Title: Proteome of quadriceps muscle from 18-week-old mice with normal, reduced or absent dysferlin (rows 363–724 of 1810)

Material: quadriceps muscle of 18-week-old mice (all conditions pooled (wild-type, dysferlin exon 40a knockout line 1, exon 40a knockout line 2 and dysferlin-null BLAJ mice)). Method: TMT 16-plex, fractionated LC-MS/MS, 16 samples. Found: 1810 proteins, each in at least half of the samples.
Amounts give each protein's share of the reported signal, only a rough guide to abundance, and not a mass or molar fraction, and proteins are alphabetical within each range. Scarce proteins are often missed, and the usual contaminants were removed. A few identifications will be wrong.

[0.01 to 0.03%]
Gene	Description
Aars1	Alanine--tRNA ligase, cytoplasmic
Abce1	ATP-binding cassette sub-family E member 1
Abhd11	sn-1-specific diacylglycerol lipase ABHD11
Acad10	Acyl-CoA dehydrogenase family member 10
Acad8	Isobutyryl-CoA dehydrogenase, mitochondrial
Acad9	Complex I assembly factor ACAD9, mitochondrial
Acads	Short-chain specific acyl-CoA dehydrogenase, mitochondrial
Acadsb	Short/branched chain specific acyl-CoA dehydrogenase, mitochondrial
Acot2/Acot1	Acyl-coenzyme A thioesterase 2, mitochondrial
Acp1	Low molecular weight phosphotyrosine protein phosphatase
Actc1/Acta2/Actg2	Actin, alpha cardiac muscle 1
Actn1	Alpha-actinin-1
Actr1b	Beta-centractin
Acyp2	Acylphosphatase-2
Adipoq	Adiponectin
Aimp1	Aminoacyl tRNA synthase complex-interacting multifunctional protein 1
Ak3	GTP:AMP phosphotransferase AK3, mitochondrial
Akr1b10	aldose reductase
Akr7a2	Aflatoxin B1 aldehyde reductase member 2
Aldh1a1/Aldh1a7	Aldehyde dehydrogenase 1A1
Aldh4a1	Delta-1-pyrroline-5-carboxylate dehydrogenase, mitochondrial
Aldh7a1	Alpha-aminoadipic semialdehyde dehydrogenase
Amd1/Amd2	S-adenosylmethionine decarboxylase proenzyme 1
Ankrd2	Ankyrin repeat domain-containing protein 2
Anxa5	Annexin A5
Anxa7	Annexin A7
Ap1b1	AP-1 complex subunit beta-1
Apeh	Acylamino-acid-releasing enzyme
Apmap	Adipocyte plasma membrane-associated protein
Apoa4	Apolipoprotein A-IV
Arhgdia	Rho GDP-dissociation inhibitor 1
Arl6ip5	PRA1 family protein 3
Armt1	Damage-control phosphatase ARMT1
Arpc2	Actin-related protein 2/3 complex subunit 2
As3mt	Arsenite methyltransferase
Aspn	Asporin
Asrgl1	Isoaspartyl peptidase/L-asparaginase
Atl2	Atlastin-2
Atp1a1	Sodium/potassium-transporting ATPase subunit alpha-1
Atp1b1	Sodium/potassium-transporting ATPase subunit beta-1
Atp2a2	Sarcoplasmic/endoplasmic reticulum calcium ATPase 2
Atp5f1d	ATP synthase F(1) complex subunit delta, mitochondrial
Atp5f1e	ATP synthase F(1) complex subunit epsilon, mitochondrial
Atp5mf	ATP synthase F(0) complex subunit f, mitochondrial
Atp5pf	ATP synthase peripheral stalk subunit F6, mitochondrial
Bcap31	B-cell receptor-associated protein 31
Bcat2	Branched-chain-amino-acid aminotransferase, mitochondrial
Bckdha	2-oxoisovalerate dehydrogenase subunit alpha, mitochondrial
Bgn	Biglycan
Blmh	Bleomycin hydrolase
Bsg	Basigin
Bzw2	eIF5-mimic protein 1
C3	Complement C3
Ca2	Carbonic anhydrase 2
Camk2a	Calcium/calmodulin-dependent protein kinase type II subunit alpha
Camk2d	Calcium/calmodulin-dependent protein kinase type II subunit delta
Cap2	Adenylyl cyclase-associated protein 2
Capn3	Calpain-3
Capns1	Calpain small subunit 1
Carnmt1	Carnosine N-methyltransferase
Casq2	Calsequestrin-2
Cav1	Caveolin-1
Cavin2	Caveolae-associated protein 2
Cavin4	Caveolae-associated protein 4
Cct2	T-complex protein 1 subunit beta
Cct3	T-complex protein 1 subunit gamma
Cct4	T-complex protein 1 subunit delta
Cct5	T-complex protein 1 subunit epsilon
Cct6a	T-complex protein 1 subunit zeta
Cct7	T-complex protein 1 subunit eta
Cd36	Platelet glycoprotein 4
Cdc42	Cell division control protein 42 homolog
Ces1c	Carboxylesterase 1C
Cfl1	Cofilin-1
Cilp2	Cartilage intermediate layer protein 2
Cmbl	Carboxymethylenebutenolidase homolog
Cndp2	Cytosolic non-specific dipeptidase
Col3a1	Collagen alpha-1(III) chain
Col5a1	Collagen alpha-1(V) chain
Col6a6	Collagen alpha-6(VI) chain
Cops4	COP9 signalosome complex subunit 4
Cox5b	Cytochrome c oxidase subunit 5B, mitochondrial
Cox7c	Cytochrome c oxidase subunit 7C, mitochondrial
Cryz	Quinone oxidoreductase
Cul3	Cullin-3
Cyb5r1	NADH-cytochrome b5 reductase 1
Cyth1	Cytohesin-1
Dag1	Dystroglycan 1
Dctn1	Dynactin subunit 1
Dctn2	Dynactin subunit 2
Ddost	Dolichyl-diphosphooligosaccharide--protein glycosyltransferase 48 kDa subunit
Ddx1	ATP-dependent RNA helicase DDX1
Ddx19a	ATP-dependent RNA helicase DDX19A
Ddx3x/D1Pas1	ATP-dependent RNA helicase DDX3X
Dhdh	Trans-1,2-dihydrobenzene-1,2-diol dehydrogenase
Dhrs7c	Dehydrogenase/reductase SDR family member 7C
Diaph1	Protein diaphanous homolog 1
Dnaja2	DnaJ homolog subfamily A member 2
Dnajb5	DnaJ homolog subfamily B member 5
Dnm1l	Dynamin-1-like protein
Dpt	Dermatopontin
Dpysl2	Dihydropyrimidinase-related protein 2
Dtna	Dystrobrevin alpha
Dync1li1	Cytoplasmic dynein 1 light intermediate chain 1
Ech1	Delta(3,5)-Delta(2,4)-dienoyl-CoA isomerase, mitochondrial
Echs1	Enoyl-CoA hydratase, mitochondrial
Eci2	Enoyl-CoA delta isomerase 2
Ecpas	Proteasome adapter and scaffold protein ECM29
Eef1a1	Elongation factor 1-alpha 1
Eef1b	Elongation factor 1-beta
Ehbp1l1	EH domain-binding protein 1-like protein 1
Ehd2	EH domain-containing protein 2
Eif2s1	Eukaryotic translation initiation factor 2 subunit 1
Eif2s2	Eukaryotic translation initiation factor 2 subunit 2
Eif2s3x/Eif2s3y	Eukaryotic translation initiation factor 2 subunit 3, X-linked
Eif3a	Eukaryotic translation initiation factor 3 subunit A
Eif3b	Eukaryotic translation initiation factor 3 subunit B
Eif4a1	Eukaryotic initiation factor 4A-I
Eif4g1	Eukaryotic translation initiation factor 4 gamma 1
Elob	Elongin-B
Erp44	Endoplasmic reticulum resident protein 44
Farsb	Phenylalanine--tRNA ligase beta subunit
Fasn	Fatty acid synthase
Fbp2	Fructose-1,6-bisphosphatase isozyme 2
Fech	Ferrochelatase, mitochondrial
Fga	Fibrinogen alpha chain
Fgg	Fibrinogen gamma chain
Fhl3	Four and a half LIM domains protein 3
Fhod1	FH1/FH2 domain-containing protein 1
Fitm1	Fat storage-inducing transmembrane protein 1
Flna	Filamin-A
Fmod	Fibromodulin
Fundc2	FUN14 domain-containing protein 2
Fxr1	RNA-binding protein FXR1
Gars1	Glycine--tRNA ligase
Gbe1	1,4-alpha-glucan-branching enzyme
Gc	Vitamin D-binding protein
Glo1	Lactoylglutathione lyase
Glrx3	Glutaredoxin-3
Gmpr	GMP reductase 1
Gnb2/Gnb4	Guanine nucleotide-binding protein G(I)/G(S)/G(T) subunit beta-2
Gpx1	Glutathione peroxidase 1
Gpx4	Phospholipid hydroperoxide glutathione peroxidase GPX4
Gsto1	Glutathione S-transferase omega-1
Gyg1	Glycogenin-1
H1-0	Histone H1.0
H1-4	Histone H1.4
H2ac15/Hist1h2ap/Hist1h2ao/…	Histone H2A type 1-K
H3c2/H3c1	Histone H3.2
Hibadh	3-hydroxyisobutyrate dehydrogenase, mitochondrial
Hint1	Adenosine 5'-monophosphoramidase HINT1
Hnrnpa2b1	Heterogeneous nuclear ribonucleoproteins A2/B1
Hnrnpc	Heterogeneous nuclear ribonucleoproteins C1/C2
Hnrnpk	Heterogeneous nuclear ribonucleoprotein K
Hnrnpl	Heterogeneous nuclear ribonucleoprotein L
Hsd17b10	3-hydroxyacyl-CoA dehydrogenase type-2
Hspa1a/Hspa1b	Heat shock 70 kDa protein 1A
Hspb6	Heat shock protein beta-6
Hspb7	Heat shock protein beta-7
Hspb8	Heat shock protein beta-8
Idh1	Isocitrate dehydrogenase [NADP] cytoplasmic
Idh3g	Isocitrate dehydrogenase [NAD] subunit gamma 1, mitochondrial
Ipo5	Importin-5
Ipo7	Importin-7
Jsrp1	Junctional sarcoplasmic reticulum protein 1
Kars1	Lysine--tRNA ligase
Klhl31	Kelch-like protein 31
Klhl40	Kelch-like protein 40
Kpna3	Importin subunit alpha-4
Lap3	Cytosol aminopeptidase
Lmcd1	LIM and cysteine-rich domains protein 1
Lmnb1	Lamin-B1
Lmnb2	Lamin-B2
Lonp1	Lon protease homolog, mitochondrial
Lrpap1	Alpha-2-macroglobulin receptor-associated protein
Lta4h	Leukotriene A-4 hydrolase
Lypla1	Acyl-protein thioesterase 1
Macroh2a1	Core histone macro-H2A.1
Maob	Amine oxidase [flavin-containing] B
Map2k6	Dual specificity mitogen-activated protein kinase kinase 6
Mapk12	Mitogen-activated protein kinase 12
Mbp	Myelin basic protein
Mccc1	Methylcrotonoyl-CoA carboxylase subunit alpha, mitochondrial
Mcpt4	Mast cell protease 4
Metap2	Methionine aminopeptidase 2
Mif	Macrophage migration inhibitory factor
Mlip	Muscular LMNA-interacting protein
Msn	Moesin
Mug1/Mug2	Murinoglobulin-1
Myh13	Myosin, heavy polypeptide 13, skeletal muscle
Myh9	Myosin-9
Myoz2	Myozenin-2
Myoz3	Myozenin-3
Mypn	Myopalladin
Nars1	Asparagine--tRNA ligase, cytoplasmic
Naxe	NAD(P)H-hydrate epimerase
Ndufa12	NADH dehydrogenase [ubiquinone] 1 alpha subcomplex subunit 12
Ndufa13	NADH dehydrogenase [ubiquinone] 1 alpha subcomplex subunit 13
Ndufa2	NADH dehydrogenase [ubiquinone] 1 alpha subcomplex subunit 2
Ndufa6	NADH dehydrogenase [ubiquinone] 1 alpha subcomplex subunit 6
Ndufb11	NADH dehydrogenase [ubiquinone] 1 beta subcomplex subunit 11, mitochondrial
Ndufb7	NADH dehydrogenase [ubiquinone] 1 beta subcomplex subunit 7
Ndufs8	NADH dehydrogenase [ubiquinone] iron-sulfur protein 8, mitochondrial
Nedd8	Ubiquitin-like protein NEDD8
Nit2	Omega-amidase NIT2
Npm1	Nucleophosmin
Nqo2	Ribosyldihydronicotinamide dehydrogenase [quinone]
Nsf	Vesicle-fusing ATPase
Nsfl1c	NSFL1 cofactor p47
Nt5c3a	Cytosolic 5'-nucleotidase 3A
Nutf2	Nuclear transport factor 2
Ogn	Mimecan
Ola1	Obg-like ATPase 1
Opa1	Dynamin-like GTPase OPA1, mitochondrial
Oxsr1	Serine/threonine-protein kinase OSR1
Pa2g4	Proliferation-associated protein 2G4
Pabpc4	Polyadenylate-binding protein
Pacsin3	Protein kinase C and casein kinase II substrate protein 3
Pafah1b1	Platelet-activating factor acetylhydrolase IB subunit beta
Paics	Bifunctional phosphoribosylaminoimidazole carboxylase/phosphoribosylaminoimidazole succinocarboxamide synthetase
Pcbp2	Poly(rC)-binding protein 2
Pcmt1	Protein-L-isoaspartate(D-aspartate) O-methyltransferase
Pdia6	Protein disulfide-isomerase A6
Pdpr	Pyruvate dehydrogenase phosphatase regulatory subunit, mitochondrial
Pfn2	Profilin-2
Pgd	6-phosphogluconate dehydrogenase, decarboxylating
Pgp	Glycerol-3-phosphate phosphatase
Phkg1	Phosphorylase b kinase gamma catalytic chain, skeletal muscle/heart isoform
Pitpna	Phosphatidylinositol transfer protein alpha isoform
Plaa	Phospholipase A-2-activating protein
Ppib	Peptidyl-prolyl cis-trans isomerase B
Ppid	Peptidyl-prolyl cis-trans isomerase D
Ppp1cb	Serine/threonine-protein phosphatase PP1-beta catalytic subunit
Ppp1r12b	Protein phosphatase 1 regulatory subunit 12B
Ppp1r7	Protein phosphatase 1 regulatory subunit 7
Ppp2ca/Ppp2cb	Serine/threonine-protein phosphatase 2A catalytic subunit alpha isoform
Ppp2r2a	Serine/threonine-protein phosphatase 2A 55 kDa regulatory subunit B alpha isoform
Ppp3ca	Protein phosphatase 3 catalytic subunit alpha
Prkaa2	5'-AMP-activated protein kinase catalytic subunit alpha-2
Prkaca/Prkacb	cAMP-dependent protein kinase catalytic subunit alpha
Prkar1a	cAMP-dependent protein kinase type I-alpha regulatory subunit
Prkar2a	cAMP-dependent protein kinase type II-alpha regulatory subunit
Prr33	Proline-rich protein 33
Prxl2b	Prostamide/prostaglandin F synthase
Psma1	Proteasome subunit alpha type-1
Psma3	Proteasome subunit alpha type-3
Psma7	Proteasome subunit alpha type-7
Psmc1	26S proteasome regulatory subunit 4
Psmc3	26S proteasome regulatory subunit 6A
Psmc4	26S proteasome regulatory subunit 6B
Psmc5	26S proteasome regulatory subunit 8
Psmc6	26S proteasome regulatory subunit 10B
Psmd1	26S proteasome non-ATPase regulatory subunit 1
Psmd13	26S proteasome non-ATPase regulatory subunit 13
Psmd2	26S proteasome non-ATPase regulatory subunit 2
Ptges3	Prostaglandin E synthase 3
Ptgr2	Prostaglandin reductase 2
Qdpr	Dihydropteridine reductase
Rab11b/Rab11a	Ras-related protein Rab-11B
Rab14	Ras-related protein Rab-14
Rab18	Ras-related protein Rab-18
Rab2a/Rab2b	Ras-related protein Rab-2A
Rab7a	Ras-related protein Rab-7a
Rack1	Small ribosomal subunit protein RACK1
Rars1	Arginine--tRNA ligase, cytoplasmic
Rpl11	Large ribosomal subunit protein uL5
Rpl12	Large ribosomal subunit protein uL11
Rpl13	Large ribosomal subunit protein eL13
Rpl15	Large ribosomal subunit protein eL15
Rpl18	Large ribosomal subunit protein eL18
Rpl22	Large ribosomal subunit protein eL22
Rpl23a	Large ribosomal subunit protein uL23
Rpl24	Large ribosomal subunit protein eL24
Rpl28	Large ribosomal subunit protein eL28
Rpl35	Large ribosomal subunit protein uL29
Rpl4	Large ribosomal subunit protein uL4
Rpl5	Large ribosomal subunit protein uL18
Rpl6	Large ribosomal subunit protein eL6
Rpl7	Large ribosomal subunit protein uL30
Rpl9	Large ribosomal subunit protein uL6
Rplp0	Large ribosomal subunit protein uL10
Rplp2	Large ribosomal subunit protein P2
Rpn1	Dolichyl-diphosphooligosaccharide--protein glycosyltransferase subunit 1
Rpn2	Dolichyl-diphosphooligosaccharide--protein glycosyltransferase subunit 2
Rps11	Small ribosomal subunit protein uS17
Rps16	Small ribosomal subunit protein uS9
Rps17	Small ribosomal subunit protein eS17
Rps18	Small ribosomal subunit protein uS13
Rps2	Small ribosomal subunit protein uS5
Rps25	Small ribosomal subunit protein eS25
Rps27l/Rps27	Small ribosomal subunit protein eS27-like
Rps3a	Small ribosomal subunit protein eS1
Rps4x	Small ribosomal subunit protein eS4
Rps5	Small ribosomal subunit protein uS7
Rps6	Small ribosomal subunit protein eS6
Rps6ka3	Ribosomal protein S6 kinase alpha-3
Rps7	Small ribosomal subunit protein eS7
Rps9	Small ribosomal subunit protein uS4
Rpsa	Small ribosomal subunit protein uS2
Rtcb	RNA-splicing ligase RtcB homolog
Rtn2	Reticulon-2
Sacm1l	Phosphatidylinositol-3-phosphatase SAC1
Sar1a	Small COPII coat GTPase SAR1A
Sar1b	Small COPII coat GTPase SAR1B
Sars1	Serine--tRNA ligase, cytoplasmic
Scp2	Sterol carrier protein 2
Scrn3	Secernin-3
Sdhc	Succinate dehydrogenase cytochrome b560 subunit, mitochondrial
Selenbp2/Selenbp1	Selenium-binding protein 2
Serbp1	SERPINE1 mRNA-binding protein 1
Serpinb1a	Leukocyte elastase inhibitor A
Serpinc1	Antithrombin-III
Serpinh1	Serpin H1
Sgca	Alpha-sarcoglycan
Sgcd	Delta-sarcoglycan
Slc25a20	Mitochondrial carnitine/acylcarnitine carrier protein
Slc37a4	Solute carrier family 37 (glucose-6-phosphate transporter), member 4
Smpx	Small muscular protein
Sorbs2	Sorbin and SH3 domain-containing protein 2
Spag9	C-Jun-amino-terminal kinase-interacting protein 4
Spr	Sepiapterin reductase
Sptbn1	Spectrin beta chain, non-erythrocytic 1
St13	Hsc70-interacting protein
Stim1	Stromal interaction molecule 1
Sun2	SUN domain-containing protein 2
Svs2	
Svs3a	Seminal vesicle secretory protein 3A
Syncrip	Heterogeneous nuclear ribonucleoprotein Q
Synpo	Synaptopodin
Sypl2	Synaptophysin-like protein 2
Tagln	Transgelin
Taldo1	Transaldolase
Tars1	Threonine--tRNA ligase 1, cytoplasmic
Tcap	Telethonin
Tfam	Transcription factor A, mitochondrial
Thop1	Thimet oligopeptidase
Timm50	Mitochondrial import inner membrane translocase subunit TIM50
Tln1	Talin-1
Tln2	Talin-2
Tmem109	Voltage-gated monoatomic cation channel TMEM109
Tmem38a	Trimeric intracellular cation channel type A
Tnc	Tenascin
Tnnt1	Troponin T, slow skeletal muscle
Tnxb	Tenascin XB
Tpm4	Tropomyosin alpha-4 chain
Tpp2	Tripeptidyl-peptidase 2
Tppp3	Tubulin polymerization-promoting protein family member 3
Trap1	Heat shock protein 75 kDa, mitochondrial
Ttr	Transthyretin
Tuba1b	Tubulin alpha-1B chain
Txn2	Thioredoxin, mitochondrial
Txnrd1	Thioredoxin reductase 1, cytoplasmic
Ube2d3/Ube2d2b/Ube2d2	Ubiquitin-conjugating enzyme E2 D3
Ube2m	NEDD8-conjugating enzyme Ubc12
Uggt1	UDP-glucose:glycoprotein glucosyltransferase 1
Uqcrq	Cytochrome b-c1 complex subunit 8
Usp5	Ubiquitin carboxyl-terminal hydrolase 5
Wars1	Tryptophan--tRNA ligase, cytoplasmic
Wdr1	WD repeat-containing protein 1
Yars1	Tyrosine--tRNA ligase, cytoplasmic
Ybx3	Y-box-binding protein 3
Ywhaz	14-3-3 protein zeta/delta